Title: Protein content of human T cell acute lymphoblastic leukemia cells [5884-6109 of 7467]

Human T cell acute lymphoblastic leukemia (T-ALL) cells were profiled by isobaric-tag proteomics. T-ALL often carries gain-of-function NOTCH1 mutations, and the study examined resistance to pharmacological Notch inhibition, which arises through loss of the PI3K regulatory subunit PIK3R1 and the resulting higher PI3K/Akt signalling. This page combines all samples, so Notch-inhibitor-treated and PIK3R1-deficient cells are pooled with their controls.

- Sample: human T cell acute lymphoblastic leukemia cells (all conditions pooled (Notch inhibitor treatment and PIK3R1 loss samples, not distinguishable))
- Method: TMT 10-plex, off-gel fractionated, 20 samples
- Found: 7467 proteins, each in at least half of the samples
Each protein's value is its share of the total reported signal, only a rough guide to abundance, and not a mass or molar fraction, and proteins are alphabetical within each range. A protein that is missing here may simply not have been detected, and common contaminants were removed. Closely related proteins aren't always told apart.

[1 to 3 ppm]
- A0A1W2PRQ8 Protein DGCR6
- A0A2R8Y600 COMM domain-containing protein
- A0A2R8YFF1 Angiogenic factor with G patch and FHA domains 1
- ACTMAP
- ADPRM
- AFG1L
- AHCYL2
- AKAP10
- ARHGAP12
- ARHGEF17
- ARL6IP6
- ASAP2
- ASTE1
- ASXL1
- ATXN7L2
- BBS2
- BCL2L13
- BRWD3
- BTBD10
- C10orf32
- C14orf119
- CAMKMT
- CCDC69
- CD320
- CD48
- CDK17
- CEP164
- CEP72
- CEP95
- CHKB
- CHM
- CHST11
- CLDND1
- CLEC16A
- CLIP4
- CLUAP1
- COX14
- CPTP
- CRCP
- CRTC3
- CUX2
- CYB5R4
- CYP2U1
- CYP51A1
- DAG1
- DCAF15
- DENND1B
- DIP2A
- DPP7
- DSG2
- DYNC2I2
- EEF1AKMT4
- EFCAB14
- EHD3
- EIF2AK1
- EIF2AK3
- ELOF1
- ENSEMBL:ENSBTAP00000018574 (Bos taurus) 55 kDa protein
- EPHB6
- ERCC8
- ETHE1
- FADD
- FAM53B
- FASTKD3
- FBLN2
- FBRS
- FIG4
- FNTB
- FZD6
- GHDC
- GID4
- GLCCI1
- GNB5
- GORAB
- GXYLT1
- HEATR7A
- HPS4
- HSF2
- IFT22
- IFT88
- IGF1R
- IL27RA
- IRF2BPL
- KAT6B
- L3MBTL2
- LGMN
- LIN52
- LMBRD2
- LMF2
- LOC254808
- LOC728743
- LPP
- LRRC38
- LRRC58
- LRRC8C
- MCM8
- MCPH1
- MID1
- MIER2
- MITD1
- MITF
- MLLT3
- MON1B
- MRFAP1L2
- MRPL17
- MSRB2
- MT-ND1
- MTFMT
- MTG2
- MUS81
- MX2
- NADK
- NAIF1
- NAPEPLD
- NCBP2AS2
- NCOA1
- NFKBIE
- NLRC3
- NOTCH2
- NPRL3
- NRROS
- NTMT1
- NUDT6
- OCC1
- OSBP2
- OSGEPL1
- PAAT
- PARD6B
- PARL
- PARP10
- PCMTD2
- PDCD7
- PGS1
- PIP4P1
- PISD
- PLCD1
- PLEKHO1
- PLPP6
- PMM1
- POC5
- PON2
- PPP3CB
- PRIMPOL
- PRKCD
- PRMT2
- PTGR3
- PTPRS
- PXN
- PYCR3
- RADX
- RAP1GAP
- RASSF1
- RCCD1
- REST
- RFXANK
- RIOK2
- RIPK2
- RNF149
- RSAD1
- RSRP1
- SCLT1
- SCMH1
- SCRN2
- SEL1L3
- SEMA7A
- SETD7
- SFMBT1
- SH3PXD2A
- SLC12A9
- SLC19A1
- SLC38A2
- SLC4A8
- SLX4IP
- SNAPC2
- SNAPC5
- SNX11
- SPRY1
- ST8SIA6
- STK19
- STOM
- STRA6
- SULT1B1
- SYNM
- TAF11
- TARBP2
- TCEAL9
- THAP9
- TKTL2
- TMED1
- TMEM126B
- TMEM87B
- TRMU
- TSEN15
- TUBA8
- TXNRD3
- UBE2J1
- UBOX5
- USP30
- USP37
- UXT
- VGLL4
- WDR24
- WDR73
- YIF1A
- YJU2B
- ZC3H10
- ZCCHC7
- ZFHX3
- ZFP82
- ZFYVE16
- ZFYVE27
- ZMIZ2
- ZNF124
- ZNF14
- ZNF197
- ZNF267
- ZNF3
- ZNF335
- ZNF354C
- ZNF428
- ZNF616
- ZNF652
- ZNF770
- ZNF771
- ZRANB3
- ZYG11B